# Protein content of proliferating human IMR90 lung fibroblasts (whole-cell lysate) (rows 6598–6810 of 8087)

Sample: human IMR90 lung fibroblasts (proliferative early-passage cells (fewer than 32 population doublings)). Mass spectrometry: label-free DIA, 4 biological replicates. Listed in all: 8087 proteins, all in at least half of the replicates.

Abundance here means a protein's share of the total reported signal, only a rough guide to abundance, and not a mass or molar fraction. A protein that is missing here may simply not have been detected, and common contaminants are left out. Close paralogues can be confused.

gene	protein name	amount (ppm)
TAF6L	TAF6-like RNA polymerase II p300/CBP-associated factor-associated factor 65 kDa subunit 6L	1.5
SNX14	Sorting nexin-14	1.5
ZNHIT6	Box C/D snoRNA protein 1	1.5
DPH7	Diphthine methyltransferase	1.5
TUT1	Speckle targeted PIP5K1A-regulated poly(A) polymerase	1.5
PBLD	Phenazine biosynthesis-like domain-containing protein	1.5
MAD2L1BP	MAD2L1-binding protein	1.5
NAA38	N-alpha-acetyltransferase 38, NatC auxiliary subunit	1.5
PSMG4	Proteasome assembly chaperone 4	1.5
ZCCHC4	rRNA N(6)-adenosine-methyltransferase ZCCHC4	1.5
KIAA1217	Sickle tail protein homolog	1.5
FEM1B	Protein fem-1 homolog B	1.5
TXNDC11	Thioredoxin domain-containing protein 11	1.5
FGD1	FYVE, RhoGEF and PH domain-containing protein 1	1.5
RSRC1	Serine/Arginine-related protein 53	1.5
RNF41	E3 ubiquitin-protein ligase NRDP1	1.5
MED29	Mediator of RNA polymerase II transcription subunit 29	1.5
CLK2	Dual specificity protein kinase CLK2	1.5
PBX2	Pre-B-cell leukemia transcription factor 2	1.5
DHTKD1	2-oxoadipate dehydrogenase complex component E1	1.5
DHX40	Probable ATP-dependent RNA helicase DHX40	1.5
RNASEH1	Ribonuclease H1	1.5
NSMCE1	Non-structural maintenance of chromosomes element 1 homolog	1.5
ZNF281	Zinc finger protein 281	1.5
NLRX1	NLR family member X1	1.5
ATG4A	Cysteine protease ATG4A	1.5
TMEM98	Transmembrane protein 98	1.5
P2RX4	P2X purinoceptor 4	1.5
STARD5	StAR-related lipid transfer protein 5	1.5
SLC14A1	Urea transporter 1	1.5
MELK	Maternal embryonic leucine zipper kinase	1.5
PKNOX1	Homeobox protein PKNOX1	1.5
MPPE1	Metallophosphoesterase 1	1.5
WDR59	GATOR2 complex protein WDR59	1.5
DOP1A	Protein DOP1A	1.5
ARL4C	ADP-ribosylation factor-like protein 4C	1.4
TRIM44	Tripartite motif-containing protein 44	1.4
ACTR6	Actin-related protein 6	1.4
TMUB2	Transmembrane and ubiquitin-like domain-containing protein 2	1.4
KLHL36	Kelch-like protein 36	1.4
TBL1X	F-box-like/WD repeat-containing protein TBL1X	1.4
F10	Coagulation factor X	1.4
PTP4A1	Protein tyrosine phosphatase type IVA 1	1.4
ACVR2A	Activin receptor type-2A	1.4
FNIP1	Folliculin-interacting protein 1	1.4
MED4	Mediator of RNA polymerase II transcription subunit 4	1.4
FBXO44	F-box only protein 44	1.4
ANKRD11	Ankyrin repeat domain-containing protein 11	1.4
CWC25	Pre-mRNA-splicing factor CWC25 homolog	1.4
EZH2	Histone-lysine N-methyltransferase EZH2	1.4
SGMS2	Phosphatidylcholine:ceramide cholinephosphotransferase 2	1.4
KDM4B	Lysine-specific demethylase 4B	1.4
ATF2	Cyclic AMP-dependent transcription factor ATF-2	1.4
GALT	Galactose-1-phosphate uridylyltransferase	1.4
MAP2K5	Dual specificity mitogen-activated protein kinase kinase 5	1.4
C1orf50	Uncharacterized protein C1orf50	1.4
RPS6KC1	Ribosomal protein S6 kinase delta-1	1.4
RPS6KB1	Ribosomal protein S6 kinase beta-1	1.4
FOXC2	Forkhead box protein C2	1.4
CCNT2	Cyclin-T2	1.4
C5orf24	UPF0461 protein C5orf24	1.4
SREK1	Splicing regulatory glutamine/lysine-rich protein 1	1.4
DSCC1	Sister chromatid cohesion protein DCC1	1.4
MRTFA	Myocardin related transcription factor A	1.4
TPRN	Taperin	1.4
NLRP10	NACHT, LRR and PYD domains-containing protein 10	1.4
NAALADL2	Inactive N-acetylated-alpha-linked acidic dipeptidase-like protein 2	1.4
MAP3K6	Mitogen-activated protein kinase kinase kinase 6	1.4
NEFM	Neurofilament medium polypeptide	1.4
HDAC4	Histone deacetylase 4	1.4
POLR2J/POLR2J2/POLR2J3	DNA-directed RNA polymerase II subunit RPB11-a	1.4
SLC25A51	Mitochondrial nicotinamide adenine dinucleotide transporter SLC25A51	1.4
TMEM35A	Novel acetylcholine receptor chaperone	1.4
UNK	RING finger protein unkempt homolog	1.4
ZBTB11	Zinc finger and BTB domain-containing protein 11	1.4
TUBGCP5	Gamma-tubulin complex component 5	1.4
SHB	SH2 domain-containing adapter protein B	1.4
C9orf72	Guanine nucleotide exchange factor C9orf72	1.4
YJU2	Splicing factor YJU2	1.4
DIP2A	Disco-interacting protein 2 homolog A	1.4
C6orf132	Uncharacterized protein C6orf132	1.4
PDK2	[Pyruvate dehydrogenase (acetyl-transferring)] kinase isozyme 2, mitochondrial	1.4
PLEKHM1	Pleckstrin homology domain-containing family M member 1	1.4
ANAPC10	Anaphase-promoting complex subunit 10	1.4
RREB1	Ras-responsive element-binding protein 1	1.4
FAM193A		1.4
LIN9	Protein lin-9 homolog	1.4
CES2	Cocaine esterase	1.4
CST3	Cystatin-C	1.3
TRAPPC14	Trafficking protein particle complex subunit 14	1.3
ANGPTL2	Angiopoietin-related protein 2	1.3
ARHGEF6	Rho guanine nucleotide exchange factor 6	1.3
CACNB3	Voltage-dependent L-type calcium channel subunit beta-3	1.3
C6orf89	Bombesin receptor-activated protein C6orf89	1.3
CFAP36	Cilia- and flagella-associated protein 36	1.3
LMF1	Lipase maturation factor 1	1.3
NFATC2IP	NFATC2-interacting protein	1.3
BLOC1S1	Biogenesis of lysosome-related organelles complex 1 subunit 1	1.3
RSBN1	Lysine-specific demethylase 9	1.3
GPCPD1	Glycerophosphocholine phosphodiesterase GPCPD1	1.3
APPBP2	Amyloid protein-binding protein 2	1.3
DHX32	Putative pre-mRNA-splicing factor ATP-dependent RNA helicase DHX32	1.3
MAD2L2	Mitotic spindle assembly checkpoint protein MAD2B	1.3
PPFIBP2	Liprin-beta-2	1.3
ZKSCAN1	Zinc finger protein with KRAB and SCAN domains 1	1.3
ZFYVE19	Abscission/NoCut checkpoint regulator	1.3
ADGRL2	Adhesion G protein-coupled receptor L2	1.3
BRPF1	Peregrin	1.3
ZNF592	Zinc finger protein 592	1.3
TNRC6B	Trinucleotide repeat-containing gene 6B protein	1.3
HAUS3	HAUS augmin-like complex subunit 3	1.3
NLRP1	NACHT, LRR and PYD domains-containing protein 1	1.3
CEBPB	CCAAT/enhancer-binding protein beta	1.3
SDC1	Syndecan-1	1.3
MAST2	Microtubule-associated serine/threonine-protein kinase 2	1.3
TRAF3IP1	TRAF3-interacting protein 1	1.3
PRR3	Proline-rich protein 3	1.3
MMADHC	Cobalamin trafficking protein CblD	1.3
DROSHA	Ribonuclease 3	1.3
PSD3	PH and SEC7 domain-containing protein 3	1.3
ELAVL4	ELAV-like protein 4	1.3
APC	Adenomatous polyposis coli protein	1.3
ARRB1	Beta-arrestin-1	1.3
KMT2D	Histone-lysine N-methyltransferase 2D	1.3
C9orf40	Uncharacterized protein C9orf40	1.3
ADCY6	Adenylate cyclase type 6	1.3
RIN3	Ras and Rab interactor 3	1.3
ACAD10	Acyl-CoA dehydrogenase family member 10	1.3
RAD9A	Cell cycle checkpoint control protein RAD9A	1.3
OXTR	Oxytocin receptor	1.3
CDK5RAP2	CDK5 regulatory subunit-associated protein 2	1.2
GPATCH1	G patch domain-containing protein 1	1.2
WASHC2C	WASH complex subunit 2C	1.2
OPHN1	Oligophrenin-1	1.2
VPS72	Vacuolar protein sorting-associated protein 72 homolog	1.2
PCBP4	Poly(rC)-binding protein 4	1.2
CHST12	Carbohydrate sulfotransferase 12	1.2
OPLAH	5-oxoprolinase	1.2
KLHL25	Kelch-like protein 25	1.2
RELL1	RELT-like protein 1	1.2
GMEB1	Glucocorticoid modulatory element-binding protein 1	1.2
HEG1	Protein HEG homolog 1	1.2
MRPL35	Large ribosomal subunit protein bL35m	1.2
PLAUR	Urokinase plasminogen activator surface receptor	1.2
NEURL4	Neuralized-like protein 4	1.2
CYB5R2	NADH-cytochrome b5 reductase 2	1.2
NUDT12	NAD-capped RNA hydrolase NUDT12	1.2
PRSS23	Serine protease 23	1.2
PAN3	PAN2-PAN3 deadenylation complex subunit PAN3	1.2
FEZ1	Fasciculation and elongation protein zeta-1	1.2
MTRR	Methionine synthase reductase	1.2
ING5	Inhibitor of growth protein 5	1.2
GINS1	DNA replication complex GINS protein PSF1	1.2
DTWD1	tRNA-uridine aminocarboxypropyltransferase 1	1.2
BDH1	D-beta-hydroxybutyrate dehydrogenase, mitochondrial	1.2
RNF141	RING finger protein 141	1.2
LCMT2	tRNA wybutosine-synthesizing protein 4	1.2
ST3GAL4	CMP-N-acetylneuraminate-beta-galactosamide-alpha-2,3-sialyltransferase 4	1.2
YEATS2	YEATS domain-containing protein 2	1.2
BACC1	BPTF associated chromatin complex component 1	1.2
TM2D1	TM2 domain containing 1	1.2
DPH2	2-(3-amino-3-carboxypropyl)histidine synthase subunit 2	1.2
BTN3A3	Butyrophilin subfamily 3 member A3	1.2
PSMC3IP	Homologous-pairing protein 2 homolog	1.2
COMMD6	COMM domain-containing protein 6	1.2
CIZ1	CDKN1A interacting zinc finger protein 1	1.2
GMIP	GEM-interacting protein	1.2
BUB1	Mitotic checkpoint serine/threonine-protein kinase BUB1	1.2
TNRC18	Trinucleotide repeat-containing gene 18 protein	1.2
STIM2	Stromal interaction molecule 2	1.2
DFFB	DNA fragmentation factor subunit beta	1.2
DAAM1	Disheveled-associated activator of morphogenesis 1	1.2
TSPAN5	Tetraspanin-5	1.2
HIRIP3	HIRA-interacting protein 3	1.2
TMEM62	Transmembrane protein 62	1.2
FBXL20	F-box/LRR-repeat protein 20	1.1
BICC1	Protein bicaudal C homolog 1	1.1
RC3H2	Roquin-2	1.1
CDIP1	Cell death-inducing p53-target protein 1	1.1
CPEB4	Cytoplasmic polyadenylation element-binding protein 4	1.1
RTN4IP1	NAD(P)H oxidoreductase RTN4IP1, mitochondrial	1.1
SNAP47	Synaptosomal-associated protein 47	1.1
USF2	Upstream stimulatory factor 2	1.1
CCPG1	Cell cycle progression protein 1	1.1
DDX19B	ATP-dependent RNA helicase DDX19B	1.1
PDCD2	Programmed cell death protein 2	1.1
ARL6	ADP-ribosylation factor-like protein 6	1.1
ELL	RNA polymerase II elongation factor ELL	1.1
AIG1	Androgen-induced gene 1 protein	1.1
MED6	Mediator of RNA polymerase II transcription subunit 6	1.1
FRMD5	FERM domain-containing protein 5	1.1
TMEM175	Endosomal/lysosomal proton channel TMEM175	1.1
FGF1	Fibroblast growth factor 1	1.1
DGLUCY	D-glutamate cyclase, mitochondrial	1.1
TTC13	Tetratricopeptide repeat protein 13	1.1
PHACTR2	Phosphatase and actin regulator	1.1
CYP2S1	Cytochrome P450 2S1	1.1
GPNMB	Transmembrane glycoprotein NMB	1.1
DHX35	Probable ATP-dependent RNA helicase DHX35	1.1
NSMCE2	NSE2 (MMS21) homolog, SMC5-SMC6 complex SUMO ligase	1.1
USP53	Ubiquitin carboxyl-terminal hydrolase 53	1.1
DOCK4	Dedicator of cytokinesis protein 4	1.1
NFKBIE	NF-kappa-B inhibitor epsilon	1.1
CKS1B	Cyclin-dependent kinases regulatory subunit 1	1.1
GRB10	Growth factor receptor-bound protein 10	1.1
NEGR1	Neuronal growth regulator 1	1.1
PYROXD2	Pyridine nucleotide-disulfide oxidoreductase domain-containing protein 2	1.1
APBA1	Amyloid-beta A4 precursor protein-binding family A member 1	1.1
GSE1	Genetic suppressor element 1	1.1
C2CD2L	Phospholipid transfer protein C2CD2L	1.1
TXNDC16	Thioredoxin domain-containing protein 16	1.1
TTK	Dual specificity protein kinase TTK	1.1
CAMKK1	Calcium/calmodulin-dependent protein kinase kinase 1	1.1